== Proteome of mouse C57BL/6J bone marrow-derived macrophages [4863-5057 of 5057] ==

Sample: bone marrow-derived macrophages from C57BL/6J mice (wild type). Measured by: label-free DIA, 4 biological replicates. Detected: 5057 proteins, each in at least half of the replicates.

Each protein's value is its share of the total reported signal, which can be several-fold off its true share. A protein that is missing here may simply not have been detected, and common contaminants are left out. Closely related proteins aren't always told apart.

- Xpo6 – Exportin-6 [Q924Z6]: 1 ppm, seen in 2 of 4
- Eri3 – ERI1 exoribonuclease 3 [Q8C460]: 1 ppm, seen in 2 of 4
- Abcb8 – Mitochondrial potassium channel ATP-binding subunit [Q9CXJ4]: 1 ppm, seen in 2 of 4
- R3hdm2 – R3H domain-containing protein 2 [Q80TM6]: 1 ppm, seen in 2 of 4
- Dsp – Desmoplakin [E9Q557]: 1 ppm, seen in 2 of 4
- Nsun6 – tRNA (cytosine(72)-C(5))-methyltransferase NSUN6 [Q7TS68]: 1 ppm, seen in 2 of 4
- Bnip3l – BCL2/adenovirus E1B 19 kDa protein-interacting protein 3-like [Q9Z2F7]: 1 ppm, seen in 3 of 4
- Anapc7 – Anaphase-promoting complex subunit 7 [Q9WVM3]: 1 ppm, seen in 2 of 4
- Polr2g – DNA-directed RNA polymerase II subunit RPB7 [P62488]: 1 ppm, seen in 2 of 4
- Ino80c – INO80 complex subunit C [Q8BHA0]: 1 ppm, seen in 2 of 4
- Tlr3 – Toll-like receptor 3 [Q99MB1]: 1 ppm, seen in 2 of 4
- Fem1b – Protein fem-1 homolog B [Q9Z2G0]: 0.99 ppm, seen in 3 of 4
- Gstt3 – Glutathione S-transferase theta-3 [Q99L20]: 0.99 ppm, seen in 2 of 4
- Taf6 – Transcription initiation factor TFIID subunit 6 [Q62311]: 0.99 ppm, seen in 3 of 4
- Pbxip1 – Pre-B-cell leukemia transcription factor-interacting protein 1 [Q3TVI8]: 0.98 ppm, seen in 2 of 4
- Pno1 – RNA-binding protein PNO1 [Q9CPS7]: 0.97 ppm, seen in 2 of 4
- Phkg2 – Phosphorylase b kinase gamma catalytic chain, liver/testis isoform [Q9DB30]: 0.97 ppm, seen in 2 of 4
- Hells – Lymphocyte-specific helicase [Q60848]: 0.97 ppm, seen in 2 of 4
- Tax1bp3 – Tax1-binding protein 3 [Q9DBG9]: 0.96 ppm, seen in 2 of 4
- Smarcal1 – SWI/SNF-related matrix-associated actin-dependent regulator of chromatin subfamily A-like protein 1 [Q8BJL0]: 0.95 ppm, seen in 3 of 4
- Fry – Protein furry homolog [E9Q8I9]: 0.94 ppm, seen in 2 of 4
- Vav2 – Guanine nucleotide exchange factor VAV2 [Q60992]: 0.94 ppm, seen in 2 of 4
- Fer – Tyrosine-protein kinase Fer [P70451]: 0.94 ppm, seen in 3 of 4
- Ubac1 – Ubiquitin-associated domain-containing protein 1 [Q8VDI7]: 0.93 ppm, seen in 2 of 4
- Chchd4 – Mitochondrial intermembrane space import and assembly protein 40 [Q8VEA4]: 0.93 ppm, seen in 2 of 4
- Desi1 – Desumoylating isopeptidase 1 [Q9CQT7]: 0.91 ppm, seen in 2 of 4
- Ppip5k1/Ppip5k2 – Inositol hexakisphosphate and diphosphoinositol-pentakisphosphate kinase 1 [A2ARP1]: 0.9 ppm, seen in 2 of 4
- Mettl13 – eEF1A lysine and N-terminal methyltransferase [Q91YR5]: 0.9 ppm, seen in 2 of 4
- Sh2b1 – SH2B adapter protein 1 [Q91ZM2]: 0.9 ppm, seen in 2 of 4
- Taf6l – TAF6-like RNA polymerase II p300/CBP-associated factor-associated factor 65 kDa subunit 6L [Q8R2K4]: 0.89 ppm, seen in 2 of 4
- Tut4 – Terminal uridylyltransferase 4 [B2RX14]: 0.89 ppm, seen in 2 of 4
- Triap1 – TP53-regulated inhibitor of apoptosis 1 [Q9D8Z2]: 0.89 ppm, seen in 3 of 4
- Mtx2 – Metaxin-2 [O88441]: 0.88 ppm, seen in 2 of 4
- Rell1 – RELT-like protein 1 [Q8K2J7]: 0.88 ppm, seen in 2 of 4
- Ggta1 – N-acetyllactosaminide alpha-1,3-galactosyltransferase [P23336]: 0.87 ppm, seen in 3 of 4
- Rasa2 – Ras GTPase-activating protein 2 [P58069]: 0.87 ppm, seen in 2 of 4
- Spc25 – Kinetochore protein Spc25 [Q3UA16]: 0.87 ppm, seen in 2 of 4
- Stau2 – Double-stranded RNA-binding protein Staufen homolog 2 [Q8CJ67]: 0.86 ppm, seen in 2 of 4
- Rad9a – Cell cycle checkpoint control protein RAD9A [Q9Z0F6]: 0.86 ppm, seen in 2 of 4
- Ndel1 – Nuclear distribution protein nudE-like 1 [Q9ERR1]: 0.85 ppm, seen in 2 of 4
- Get4 – Golgi to ER traffic protein 4 homolog [Q9D1H7]: 0.85 ppm, seen in 2 of 4
- Eif2ak4 – eIF-2-alpha kinase GCN2 [Q9QZ05]: 0.85 ppm, seen in 2 of 4
- Dstyk – Dual serine/threonine and tyrosine protein kinase [Q6XUX1]: 0.85 ppm, seen in 2 of 4
- Krit1 – Krev interaction trapped protein 1 [Q6S5J6]: 0.85 ppm, seen in 2 of 4
- Mrpl20 – Large ribosomal subunit protein bL20m [Q9CQL4]: 0.84 ppm, seen in 2 of 4
- Actr8 – Actin-related protein 8 [Q8R2S9]: 0.84 ppm, seen in 2 of 4
- Srbd1 – S1 RNA-binding domain-containing protein 1 [Q497V5]: 0.83 ppm, seen in 2 of 4
- Cenpv – Centromere protein V [Q9CXS4]: 0.83 ppm, seen in 2 of 4
- Adar – Double-stranded RNA-specific adenosine deaminase [Q99MU3]: 0.83 ppm, seen in 2 of 4
- Med20 – Mediator of RNA polymerase II transcription subunit 20 [Q9R0X0]: 0.83 ppm, seen in 2 of 4
- Bag2 – BAG family molecular chaperone regulator 2 [Q91YN9]: 0.83 ppm, seen in 2 of 4
- Cox7a2l – Cytochrome c oxidase subunit 7A2-like, mitochondrial [Q61387]: 0.83 ppm, seen in 2 of 4
- Thoc6 – THO complex subunit 6 homolog [Q5U4D9]: 0.83 ppm, seen in 2 of 4
- Nt5c3a – Cytosolic 5'-nucleotidase 3A [Q9D020]: 0.82 ppm, seen in 2 of 4
- Daam1 – Disheveled-associated activator of morphogenesis 1 [Q8BPM0]: 0.82 ppm, seen in 2 of 4
- Dipk2a – Divergent protein kinase domain 2A [Q3USZ8]: 0.82 ppm, seen in 3 of 4
- Adgrl2 – Adhesion G protein-coupled receptor L2 [Q8JZZ7]: 0.81 ppm, seen in 2 of 4
- Tmed3 – Transmembrane emp24 domain-containing protein 3 [Q78IS1]: 0.81 ppm, seen in 2 of 4
- Odf2 – Outer dense fiber protein 2 [A3KGV1]: 0.81 ppm, seen in 2 of 4
- Zfand5 – AN1-type zinc finger protein 5 [O88878]: 0.81 ppm, seen in 2 of 4
- Glce – D-glucuronyl C5-epimerase [Q9EPS3]: 0.8 ppm, seen in 2 of 4
- Usf1 – Upstream stimulatory factor 1 [Q61069]: 0.8 ppm, seen in 2 of 4
- Recql – ATP-dependent DNA helicase Q1 [Q9Z129]: 0.79 ppm, seen in 2 of 4
- Taf3 – Transcription initiation factor TFIID subunit 3 [Q5HZG4]: 0.78 ppm, seen in 2 of 4
- Cit – Citron Rho-interacting kinase [P49025]: 0.78 ppm, seen in 2 of 4
- Tomm40l – Mitochondrial import receptor subunit TOM40B [Q9CZR3]: 0.77 ppm, seen in 2 of 4
- Pou2f1 – POU domain, class 2, transcription factor 1 [P25425]: 0.77 ppm, seen in 2 of 4
- Nle1 – Notchless protein homolog 1 [Q8VEJ4]: 0.75 ppm, seen in 2 of 4
- Ipo8 – Importin-8 [Q7TMY7]: 0.74 ppm, seen in 2 of 4
- Man2a2 – Alpha-mannosidase 2x [Q8BRK9]: 0.74 ppm, seen in 2 of 4
- Ppfibp2 – Liprin-beta-2 [O35711]: 0.73 ppm, seen in 2 of 4
- Ankrd49 – Ankyrin repeat domain-containing protein 49 [Q8VE42]: 0.73 ppm, seen in 2 of 4
- Pstk – L-seryl-tRNA(Sec) kinase [Q8BP74]: 0.73 ppm, seen in 2 of 4
- Kmt2b – Histone-lysine N-methyltransferase 2B [O08550]: 0.73 ppm, seen in 2 of 4
- Xylt1 – Xylosyltransferase 1 [Q811B1]: 0.72 ppm, seen in 3 of 4
- Lig3 – DNA ligase 3 [P97386]: 0.72 ppm, seen in 2 of 4
- Aurkb – Aurora kinase B [O70126]: 0.71 ppm, seen in 2 of 4
- Tmem259 – Membralin [Q8CIV2]: 0.71 ppm, seen in 2 of 4
- Galnt12 – Polypeptide N-acetylgalactosaminyltransferase 12 [Q8BGT9]: 0.69 ppm, seen in 2 of 4
- Col1a1 – Collagen alpha-1(I) chain [P11087]: 0.69 ppm, seen in 2 of 4
- Armh3 – Armadillo-like helical domain-containing protein 3 [Q6PD19]: 0.69 ppm, seen in 2 of 4
- Asrgl1 – Isoaspartyl peptidase/L-asparaginase [Q8C0M9]: 0.69 ppm, seen in 2 of 4
- Rc3h1 – Roquin-1 [Q4VGL6]: 0.69 ppm, seen in 2 of 4
- Coq5 – 2-methoxy-6-polyprenyl-1,4-benzoquinol methylase, mitochondrial [Q9CXI0]: 0.68 ppm, seen in 2 of 4
- Helz2 – 3'-5' exoribonuclease HELZ2 [E9QAM5]: 0.67 ppm, seen in 2 of 4
- Lsm1 – U6 snRNA-associated Sm-like protein LSm1 [Q8VC85]: 0.66 ppm, seen in 2 of 4
- Rprd1a – Regulation of nuclear pre-mRNA domain-containing protein 1A [Q8VDS4]: 0.65 ppm, seen in 2 of 4
- Srfbp1 – Serum response factor-binding protein 1 [Q9CZ91]: 0.65 ppm, seen in 2 of 4
- Ppp1r13l – RelA-associated inhibitor [Q5I1X5]: 0.64 ppm, seen in 2 of 4
- Mindy3 – Ubiquitin carboxyl-terminal hydrolase MINDY-3 [Q9CV28]: 0.62 ppm, seen in 2 of 4
- Stk11 – Serine/threonine-protein kinase STK11 [Q9WTK7]: 0.62 ppm, seen in 2 of 4
- Nudt7 – Peroxisomal coenzyme A diphosphatase NUDT7 [Q99P30]: 0.62 ppm, seen in 2 of 4
- Slc41a3 – Solute carrier family 41 member 3 [Q921R8]: 0.61 ppm, seen in 2 of 4
- Ttc5 – Tetratricopeptide repeat protein 5 [Q99LG4]: 0.61 ppm, seen in 2 of 4
- Mtres1 – Mitochondrial transcription rescue factor 1 [Q9CQF4]: 0.61 ppm, seen in 2 of 4
- Rnf130 – E3 ubiquitin-protein ligase RNF130 [Q8VEM1]: 0.61 ppm, seen in 2 of 4
- Ankrd46 – Ankyrin repeat domain-containing protein 46 [Q8BTZ5]: 0.6 ppm, seen in 2 of 4
- Ptpn22 – Tyrosine-protein phosphatase non-receptor type 22 [P29352]: 0.6 ppm, seen in 2 of 4
- Abcg2 – Broad substrate specificity ATP-binding cassette transporter ABCG2 [Q7TMS5]: 0.6 ppm, seen in 2 of 4
- Zranb3 – DNA annealing helicase and endonuclease ZRANB3 [Q6NZP1]: 0.6 ppm, seen in 2 of 4
- Gpn1 – GPN-loop GTPase 1 [Q8VCE2]: 0.6 ppm, seen in 2 of 4
- Tubgcp3 – Gamma-tubulin complex component 3 [P58854]: 0.59 ppm, seen in 2 of 4
- Cxcr4 – C-X-C chemokine receptor type 4 [P70658]: 0.59 ppm, seen in 2 of 4
- Pank3 – Pantothenate kinase 3 [Q8R2W9]: 0.59 ppm, seen in 2 of 4
- Fbxo7 – F-box only protein 7 [Q3U7U3]: 0.59 ppm, seen in 2 of 4
- Arap3 – Arf-GAP with Rho-GAP domain, ANK repeat and PH domain-containing protein 3 [Q8R5G7]: 0.59 ppm, seen in 3 of 4
- Mau2 – MAU2 chromatid cohesion factor homolog [Q9D2X5]: 0.58 ppm, seen in 2 of 4
- C1galt1 – Glycoprotein-N-acetylgalactosamine 3-beta-galactosyltransferase 1 [Q9JJ06]: 0.57 ppm, seen in 2 of 4
- Maged1 – Melanoma-associated antigen D1 [Q9QYH6]: 0.57 ppm, seen in 2 of 4
- Tgfbr1 – TGF-beta receptor type-1 [Q64729]: 0.57 ppm, seen in 2 of 4
- Abcg1 – ATP-binding cassette sub-family G member 1 [Q64343]: 0.57 ppm, seen in 2 of 4
- Galnt4 – Polypeptide N-acetylgalactosaminyltransferase 4 [O08832]: 0.57 ppm, seen in 2 of 4
- Map2k5 – Dual specificity mitogen-activated protein kinase kinase 5 [Q9WVS7]: 0.57 ppm, seen in 2 of 4
- Herc2 – E3 ubiquitin-protein ligase HERC2 [Q4U2R1]: 0.57 ppm, seen in 2 of 4
- Copz2 – Coatomer subunit zeta-2 [Q9JHH9]: 0.56 ppm, seen in 2 of 4
- Tyw1 – S-adenosyl-L-methionine-dependent tRNA 4-demethylwyosine synthase TYW1 [Q8BJM7]: 0.56 ppm, seen in 2 of 4
- Nab1 – NGFI-A-binding protein 1 [Q61122]: 0.55 ppm, seen in 2 of 4
- Znf652 – Zinc finger protein 652 [Q5DU09]: 0.55 ppm, seen in 2 of 4
- Gtpbp3 – 5-taurinomethyluridine-[tRNA] synthase subunit GTPB3, mitochondrial [Q923K4]: 0.55 ppm, seen in 2 of 4
- Cnot7 – CCR4-NOT transcription complex subunit 7 [Q60809]: 0.54 ppm, seen in 2 of 4
- Ggact – Gamma-glutamylaminecyclotransferase [Q923B0]: 0.52 ppm, seen in 2 of 4
- Il1rn – Interleukin-1 receptor antagonist protein [P25085]: 0.51 ppm, seen in 2 of 4
- Sh3bp5 – SH3 domain-binding protein 5 [Q9Z131]: 0.51 ppm, seen in 2 of 4
- Septin10 – Septin-10 [Q8C650]: 0.51 ppm, seen in 2 of 4
- Ifnar2 – Interferon alpha/beta receptor 2 [O35664]: 0.5 ppm, seen in 2 of 4
- Ube2c – Ubiquitin-conjugating enzyme E2 C [Q9D1C1]: 0.5 ppm, seen in 2 of 4
- Cox20 – Cytochrome c oxidase assembly protein COX20, mitochondrial [Q9D7J4]: 0.5 ppm, seen in 2 of 4
- Sft2d2 – Vesicle transport protein SFT2B [Q8VD57]: 0.5 ppm, seen in 2 of 4
- Mlst8 – Target of rapamycin complex subunit LST8 [Q9DCJ1]: 0.49 ppm, seen in 2 of 4
- Gas2l3 – GAS2-like protein 3 [Q3UWW6]: 0.49 ppm, seen in 2 of 4
- Abl1 – Tyrosine-protein kinase ABL1 [P00520]: 0.49 ppm, seen in 2 of 4
- Tatdn1 – Deoxyribonuclease TATDN1 [Q6P8M1]: 0.49 ppm, seen in 2 of 4
- Sipa1l3 – Signal-induced proliferation-associated 1-like protein 3 [G3X9J0]: 0.49 ppm, seen in 2 of 4
- Hira – Protein HIRA [Q61666]: 0.48 ppm, seen in 2 of 4
- Gle1 – mRNA export factor GLE1 [Q8R322]: 0.47 ppm, seen in 2 of 4
- Eral1 – GTPase Era, mitochondrial [Q9CZU4]: 0.47 ppm, seen in 2 of 4
- Upf2 – Regulator of nonsense transcripts 2 [A2AT37]: 0.46 ppm, seen in 2 of 4
- Vps37b – Vacuolar protein sorting-associated protein 37B [Q8R0J7]: 0.46 ppm, seen in 2 of 4
- B3gnt8 – UDP-GlcNAc:betaGal beta-1,3-N-acetylglucosaminyltransferase 8 [Q8R3I9]: 0.46 ppm, seen in 2 of 4
- Alg1 – Chitobiosyldiphosphodolichol beta-mannosyltransferase [Q921Q3]: 0.46 ppm, seen in 2 of 4
- Tgfbrap1 – Transforming growth factor-beta receptor-associated protein 1 [Q3UR70]: 0.46 ppm, seen in 2 of 4
- Morc2a – ATPase MORC2A [Q69ZX6]: 0.45 ppm, seen in 2 of 4
- Cks2 – Cyclin-dependent kinases regulatory subunit 2 [P56390]: 0.45 ppm, seen in 2 of 4
- Med11 – Mediator of RNA polymerase II transcription subunit 11 [Q9D8C6]: 0.44 ppm, seen in 2 of 4
- Zwilch – Protein zwilch homolog [Q8R060]: 0.43 ppm, seen in 2 of 4
- Gkap1 – G kinase-anchoring protein 1 [Q9JMB0]: 0.43 ppm, seen in 2 of 4
- Hps3 – BLOC-2 complex member HPS3 [Q91VB4]: 0.42 ppm, seen in 2 of 4
- Mcrs1 – Microspherule protein 1 [Q99L90]: 0.41 ppm, seen in 2 of 4
- Nsun5 – 28S rRNA (cytosine-C(5))-methyltransferase [Q8K4F6]: 0.41 ppm, seen in 2 of 4
- Alg9 – Alpha-1,2-mannosyltransferase ALG9 [Q8VDI9]: 0.4 ppm, seen in 2 of 4
- Iqsec2 – IQ motif and SEC7 domain-containing protein 2 [Q5DU25]: 0.4 ppm, seen in 2 of 4
- Ebag9 – Receptor-binding cancer antigen expressed on SiSo cells [Q9D0V7]: 0.39 ppm
- Itpr2 – Inositol 1,4,5-trisphosphate-gated calcium channel ITPR2 [Q9Z329]: 0.39 ppm, seen in 2 of 4
- Tspan13 – Tetraspanin-13 [Q9D8C2]: 0.39 ppm, seen in 2 of 4
- Rgs2 – Regulator of G-protein signaling 2 [O08849]: 0.38 ppm, seen in 2 of 4
- Toe1 – Target of EGR1 protein 1 [Q9D2E2]: 0.36 ppm, seen in 2 of 4
- Fbxo4 – F-box only protein 4 [Q8CHQ0]: 0.36 ppm, seen in 2 of 4
- Vars2 – Valine--tRNA ligase, mitochondrial [Q3U2A8]: 0.36 ppm, seen in 2 of 4
- Sort1 – Sortilin [Q6PHU5]: 0.35 ppm, seen in 2 of 4
- Fahd1 – Oxaloacetate tautomerase FAHD1, mitochondrial [Q8R0F8]: 0.35 ppm, seen in 2 of 4
- L2hgdh – L-2-hydroxyglutarate dehydrogenase, mitochondrial [Q91YP0]: 0.34 ppm, seen in 2 of 4
- Hint3 – Adenosine 5'-monophosphoramidase HINT3 [Q9CPS6]: 0.34 ppm, seen in 2 of 4
- Ipo13 – Importin-13 [Q8K0C1]: 0.34 ppm, seen in 3 of 4
- Samd4b – Protein Smaug homolog 2 [Q80XS6]: 0.33 ppm, seen in 2 of 4
- Inpp4a – Inositol polyphosphate-4-phosphatase type I A [Q9EPW0]: 0.33 ppm, seen in 2 of 4
- Mef2d – Myocyte-specific enhancer factor 2D [Q63943]: 0.32 ppm, seen in 2 of 4
- Uck1 – Uridine-cytidine kinase 1 [P52623]: 0.32 ppm, seen in 2 of 4
- Zmiz2 – Zinc finger MIZ domain-containing protein 2 [Q8CIE2]: 0.31 ppm, seen in 2 of 4
- Zfp91 – E3 ubiquitin-protein ligase ZFP91 [Q62511]: 0.31 ppm, seen in 2 of 4
- Brap – BRCA1-associated protein [Q99MP8]: 0.31 ppm, seen in 2 of 4
- Polr1e – DNA-directed RNA polymerase I subunit RPA49 [Q8K202]: 0.3 ppm, seen in 2 of 4
- Fbxo38 – F-box only protein 38 [Q8BMI0]: 0.3 ppm, seen in 2 of 4
- Gpcpd1 – Glycerophosphocholine phosphodiesterase GPCPD1 [Q8C0L9]: 0.3 ppm, seen in 2 of 4
- Sc5d – Lathosterol oxidase [O88822]: 0.29 ppm, seen in 2 of 4
- Rpusd2 – Pseudouridylate synthase RPUSD2 [Q149F1]: 0.29 ppm, seen in 2 of 4
- Znf800 – Zinc finger protein 800 [Q0VEE6]: 0.29 ppm, seen in 2 of 4
- Pcmtd1 – Protein-L-isoaspartate O-methyltransferase domain-containing protein 1 [P59913]: 0.27 ppm, seen in 2 of 4
- Rbis – Ribosomal biogenesis factor [Q0VG62]: 0.26 ppm, seen in 2 of 4
- Maip1 – m-AAA protease-interacting protein 1, mitochondrial [Q8BHE8]: 0.25 ppm, seen in 3 of 4
- Tmem219 – Insulin-like growth factor-binding protein 3 receptor [Q9D123]: 0.25 ppm, seen in 2 of 4
- Reep4 – Receptor expression-enhancing protein 4 [Q8K072]: 0.25 ppm, seen in 2 of 4
- Churc1 – Protein Churchill [Q6DG52]: 0.24 ppm, seen in 2 of 4
- Atg13 – Autophagy-related protein 13 [Q91YI1]: 0.24 ppm, seen in 2 of 4
- Rnf170 – E3 ubiquitin-protein ligase RNF170 [Q8CBG9]: 0.24 ppm, seen in 2 of 4
- Map4k2 – Mitogen-activated protein kinase kinase kinase kinase 2 [Q61161]: 0.23 ppm, seen in 2 of 4
- Tmem168 – Transmembrane protein 168 [Q91VX9]: 0.23 ppm, seen in 2 of 4
- Med31 – Mediator of RNA polymerase II transcription subunit 31 [Q9CXU1]: 0.22 ppm, seen in 2 of 4
- Dph7 – Diphthine methyltransferase [Q9CYU6]: 0.2 ppm, seen in 2 of 4
- Hdhd3 – Haloacid dehalogenase-like hydrolase domain-containing protein 3 [Q9CYW4]: 0.19 ppm, seen in 2 of 4
- Specc1l – Cytospin-A [Q2KN98]: 0.19 ppm, seen in 2 of 4
- Pfkfb2 – 6-phosphofructo-2-kinase/fructose-2,6-bisphosphatase 2 [P70265]: 0.18 ppm, seen in 2 of 4
- Dph1 – 2-(3-amino-3-carboxypropyl)histidine synthase subunit 1 [Q5NCQ5]: 0.18 ppm, seen in 2 of 4
- Smarcd1 – SWI/SNF-related matrix-associated actin-dependent regulator of chromatin subfamily D member 1 [Q61466]: 0.13 ppm, seen in 2 of 4
- P3h1 – Prolyl 3-hydroxylase 1 [Q3V1T4]: 0.12 ppm, seen in 2 of 4
- Stk25 – Serine/threonine-protein kinase 25 [Q9Z2W1]: 0.12 ppm, seen in 2 of 4